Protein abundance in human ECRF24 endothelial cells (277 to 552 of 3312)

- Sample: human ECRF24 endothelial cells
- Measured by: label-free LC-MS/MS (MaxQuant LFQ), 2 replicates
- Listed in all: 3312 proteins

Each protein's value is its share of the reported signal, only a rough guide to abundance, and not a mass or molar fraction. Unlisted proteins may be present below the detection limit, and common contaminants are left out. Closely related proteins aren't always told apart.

| symbol | amount (ppm) | seen in |
| --- | --- | --- |
| PDIA4 | 670 | 2/2 |
| TFRC | 660 | 2/2 |
| MAP4 | 660 | 2/2 |
| CLU | 660 | 2/2 |
| SSB | 650 | 2/2 |
| RPL15 | 650 | 2/2 |
| MAP1B | 650 | 2/2 |
| RPL10/RPL10L | 650 | 2/2 |
| SHMT2 | 640 | 2/2 |
| RPL32 | 640 | 2/2 |
| DPYSL2 | 630 | 2/2 |
| RPL11 | 630 | 2/2 |
| GOT2 | 630 | 2/2 |
| MYL12A/MYL12B | 630 | 2/2 |
| RNH1 | 630 | 2/2 |
| S100A10 | 630 | 2/2 |
| RPS16 | 630 | 2/2 |
| NUDC | 620 | 2/2 |
| RPN1 | 620 | 2/2 |
| CACYBP | 620 | 2/2 |
| EFEMP1 | 620 | 2/2 |
| PHB1 | 610 | 2/2 |
| RPS14 | 610 | 2/2 |
| RPL9 | 610 | 2/2 |
| NACA/NACA4P | 610 | 2/2 |
| HDGF/HDGFL3 | 600 | 2/2 |
| PDCD6IP | 600 | 2/2 |
| MAT2A/MAT1A | 600 | 2/2 |
| GARS1 | 600 | 2/2 |
| ATIC | 600 | 2/2 |
| ARPC1B | 590 | 2/2 |
| PSMD1 | 590 | 2/2 |
| PSAP | 590 | 2/2 |
| HNRNPF | 590 | 2/2 |
| CS | 580 | 2/2 |
| ACTR2 | 580 | 2/2 |
| CAV1/CAV3 | 580 | 2/2 |
| RPS15A | 580 | 2/2 |
| NARS1 | 570 | 2/2 |
| TPT1/TPT1P8 | 570 | 2/2 |
| RPL21 | 570 | 2/2 |
| PGD | 560 | 2/2 |
| GLO1 | 560 | 2/2 |
| PAPSS2 | 560 | 2/2 |
| COTL1 | 550 | 2/2 |
| DBN1 | 550 | 2/2 |
| GNAI2 | 540 | 2/2 |
| LRRC59 | 540 | 2/2 |
| COPB2 | 540 | 2/2 |
| HSPH1 | 540 | 2/2 |
| CDKN2A | 540 | 2/2 |
| EIF2S1 | 540 | 2/2 |
| HNRNPA0 | 530 | 2/2 |
| STRAP | 530 | 2/2 |
| PPA1 | 530 | 2/2 |
| DHX15 | 530 | 2/2 |
| RPL23 | 530 | 2/2 |
| SF3B3 | 530 | 2/2 |
| EIF3B | 530 | 2/2 |
| RAB7A | 520 | 2/2 |
| PSMA5 | 520 | 2/2 |
| COPB1 | 520 | 2/2 |
| PSMD11 | 520 | 2/2 |
| MTHFD1 | 520 | 2/2 |
| PDLIM5 | 520 | 2/2 |
| RBBP7 | 520 | 2/2 |
| PDLIM1 | 520 | 2/2 |
| AKR1B1 | 520 | 2/2 |
| ILF2 | 520 | 2/2 |
| RAC1 | 520 | 2/2 |
| RARS1 | 520 | 2/2 |
| RPL18A | 520 | 2/2 |
| GSTO1 | 510 | 2/2 |
| PHB2 | 510 | 2/2 |
| RPS20 | 510 | 2/2 |
| ARF4 | 510 | 2/2 |
| MCM2 | 510 | 2/2 |
| RBMX/RBMXL1/RBMXL2/… | 510 | 2/2 |
| PARP1 | 510 | 2/2 |
| MCAM | 510 | 2/2 |
| RANBP1 | 500 | 2/2 |
| RPS21 | 500 | 2/2 |
| MVP | 500 | 2/2 |
| HDLBP | 500 | 2/2 |
| SEPTIN2 | 500 | 2/2 |
| PSMC5 | 500 | 2/2 |
| RPS25 | 490 | 2/2 |
| RPL13A/RPL13AP3 | 490 | 2/2 |
| RPL26L1 | 490 | 2/2 |
| CTTN | 480 | 2/2 |
| YARS1 | 480 | 2/2 |
| CFB | 480 | 1/2 |
| SF3B1 | 480 | 2/2 |
| SH3BGRL3 | 480 | 2/2 |
| NSFL1C | 470 | 2/2 |
| SERBP1 | 470 | 2/2 |
| OLA1 | 470 | 2/2 |
| PSMA6 | 470 | 2/2 |
| GART | 470 | 2/2 |
| BSG | 470 | 2/2 |
| DDB1 | 470 | 2/2 |
| RECQL | 470 | 2/2 |
| SERPINA3 | 470 | 1/2 |
| APOD | 470 | 2/2 |
| ARPC2 | 460 | 2/2 |
| EIF3I | 460 | 2/2 |
| DDX1 | 460 | 2/2 |
| MCM4/MCM8 | 460 | 2/2 |
| PSMD3 | 460 | 2/2 |
| HNRNPAB | 460 | 2/2 |
| H1-5 | 460 | 2/2 |
| PYGB | 460 | 2/2 |
| MYO1C | 460 | 2/2 |
| DDX21 | 460 | 2/2 |
| MIF | 460 | 2/2 |
| MCM6 | 460 | 2/2 |
| EIF3C/EIF3CL | 450 | 2/2 |
| PSMA7/PSMA8 | 450 | 2/2 |
| SRSF1 | 450 | 2/2 |
| SRSF3 | 450 | 2/2 |
| TARS1 | 450 | 2/2 |
| GLS | 450 | 2/2 |
| HK1 | 450 | 2/2 |
| PPP2R1A | 450 | 2/2 |
| MCM7 | 440 | 2/2 |
| RAB1B/RAB1C | 440 | 2/2 |
| KIF5B | 440 | 2/2 |
| C1QBP | 440 | 2/2 |
| PTMA | 440 | 1/2 |
| ANXA3 | 440 | 2/2 |
| PRPF8 | 440 | 2/2 |
| CORO1C/CORO6 | 440 | 2/2 |
| RPL24 | 440 | 2/2 |
| HADHB | 440 | 2/2 |
| LAP3 | 430 | 2/2 |
| GSPT1/GSPT2 | 430 | 2/2 |
| PNP | 430 | 2/2 |
| GMPS | 430 | 2/2 |
| S100A11 | 430 | 2/2 |
| TBCA | 430 | 2/2 |
| FUBP1 | 430 | 2/2 |
| CAND1/CAND2 | 420 | 2/2 |
| RPL35 | 420 | 2/2 |
| RAB11B/RAB11A | 420 | 2/2 |
| EIF5B | 420 | 2/2 |
| STMN1 | 420 | 2/2 |
| PLIN3 | 420 | 2/2 |
| XPO1 | 420 | 2/2 |
| ELAVL1/ELAVL2/ELAVL4 | 420 | 2/2 |
| RBBP4 | 410 | 2/2 |
| CTNNA1/CTNNA2/CTNNA3 | 410 | 2/2 |
| PSMD6 | 410 | 2/2 |
| FBL | 410 | 2/2 |
| FH | 410 | 2/2 |
| PSMA1 | 410 | 2/2 |
| RPL14 | 410 | 2/2 |
| RBM3 | 410 | 2/2 |
| PSMC2 | 410 | 2/2 |
| SNRNP200 | 410 | 2/2 |
| MTPN | 410 | 2/2 |
| TUBB3 | 410 | 2/2 |
| RCC2 | 410 | 2/2 |
| EZR | 400 | 2/2 |
| HNRNPR | 400 | 2/2 |
| EIF6 | 400 | 2/2 |
| CBX3 | 400 | 2/2 |
| CBR1 | 400 | 2/2 |
| RPS7 | 400 | 2/2 |
| ARCN1 | 400 | 2/2 |
| UBE2N/UBE2NL | 400 | 2/2 |
| PRMT1 | 390 | 2/2 |
| PSMC4 | 390 | 2/2 |
| CAPG | 390 | 2/2 |
| IGF2BP1/STXBP2/CDSN | 390 | 2/2 |
| RPS28 | 390 | 2/2 |
| PRDX4 | 390 | 2/2 |
| CDV3 | 390 | 2/2 |
| PPP2CA | 390 | 2/2 |
| KARS1 | 390 | 2/2 |
| PSMD13 | 390 | 2/2 |
| MCM3 | 390 | 2/2 |
| PPP1CA | 390 | 2/2 |
| ST13/ST13P5/ST13P4 | 390 | 2/2 |
| A1BG | 390 | 1/2 |
| NASP | 390 | 2/2 |
| CDK1/CDK3/CDK15/… | 380 | 2/2 |
| SLC25A3 | 380 | 2/2 |
| DCTN2 | 380 | 2/2 |
| HYOU1/TEX15 | 380 | 2/2 |
| BTF3 | 380 | 2/2 |
| TNPO1 | 380 | 2/2 |
| GNB1/GNB3 | 380 | 2/2 |
| VARS1 | 380 | 2/2 |
| RUVBL2 | 380 | 2/2 |
| GSN/DNAI7 | 380 | 2/2 |
| PF4/PF4V1 | 380 | 2/2 |
| CDC37 | 380 | 2/2 |
| SERPING1 | 380 | 1/2 |
| PSMD7 | 380 | 2/2 |
| APOE | 380 | 2/2 |
| CTSD | 380 | 2/2 |
| BASP1 | 380 | 2/2 |
| LASP1 | 380 | 2/2 |
| COPG1 | 380 | 2/2 |
| UQCRC1 | 380 | 2/2 |
| PSMC1 | 370 | 2/2 |
| EHD4 | 370 | 2/2 |
| CSNK2A1/CSNK2A3 | 370 | 2/2 |
| SEPTIN7/SEPTIN14 | 370 | 2/2 |
| DDX54 | 370 | 2/2 |
| STAT1/STAT4 | 370 | 2/2 |
| MARCKS | 370 | 2/2 |
| KPNA2 | 370 | 2/2 |
| PRDX2 | 370 | 2/2 |
| NPEPPS/NPEPPSL1 | 370 | 2/2 |
| SNRPD2 | 370 | 2/2 |
| CDC42/RHOJ/RHOQ | 370 | 2/2 |
| HMGB2 | 360 | 2/2 |
| UPF1 | 360 | 2/2 |
| IPO7 | 360 | 2/2 |
| RPL38 | 360 | 2/2 |
| RSL1D1 | 360 | 2/2 |
| RUVBL1 | 360 | 2/2 |
| RTCB | 360 | 2/2 |
| IPO5 | 350 | 2/2 |
| ABCE1 | 350 | 2/2 |
| PUF60 | 350 | 2/2 |
| TMPO | 350 | 2/2 |
| RPS26/RPS26P11 | 350 | 2/2 |
| SNRPD3 | 350 | 2/2 |
| DNAJA1 | 350 | 2/2 |
| QARS1 | 350 | 2/2 |
| ECI2 | 350 | 2/2 |
| RAP1B/RAP1BL | 350 | 2/2 |
| RPL19 | 350 | 2/2 |
| YWHAG | 350 | 2/2 |
| AP2B1 | 340 | 2/2 |
| PGAM5 | 340 | 2/2 |
| SARS1 | 340 | 2/2 |
| IARS1 | 340 | 2/2 |
| EIF4A3 | 340 | 2/2 |
| RAB2A | 340 | 2/2 |
| RAB6A/RAB6B/RAB6C | 340 | 2/2 |
| RPN2 | 340 | 2/2 |
| CAPRIN1 | 340 | 2/2 |
| ERH | 340 | 2/2 |
| SNRPB/SNRPN | 330 | 2/2 |
| PCMT1 | 330 | 2/2 |
| MARS1 | 330 | 2/2 |
| RPS5 | 330 | 2/2 |
| CAPNS1/CAPNS2 | 330 | 2/2 |
| ARPC4 | 330 | 2/2 |
| H2AZ2/H2AZ1 | 330 | 2/2 |
| RPL36 | 330 | 2/2 |
| DARS1 | 330 | 2/2 |
| RPL31 | 330 | 2/2 |
| EHD2 | 330 | 2/2 |
| ACTR1A | 330 | 2/2 |
| CTPS1 | 330 | 2/2 |
| SRSF7 | 320 | 2/2 |
| RPL22 | 320 | 2/2 |
| EIF4H | 320 | 2/2 |
| RPL29 | 320 | 2/2 |
| RRBP1/NIN | 320 | 2/2 |
| RPL27A | 320 | 2/2 |
| RPS15 | 320 | 2/2 |
| SEC13 | 320 | 2/2 |
| LMNB2 | 320 | 2/2 |
| MAP2K1 | 320 | 2/2 |
| RPL37A/RPL37AP8 | 310 | 2/2 |
| PAFAH1B1 | 310 | 2/2 |
| FBLIM1 | 310 | 2/2 |
| ATP2A2/ATP2A1/ATP2A3 | 310 | 2/2 |
| EIF2S2 | 310 | 2/2 |
| AIMP1 | 310 | 2/2 |
| PSMA4 | 310 | 2/2 |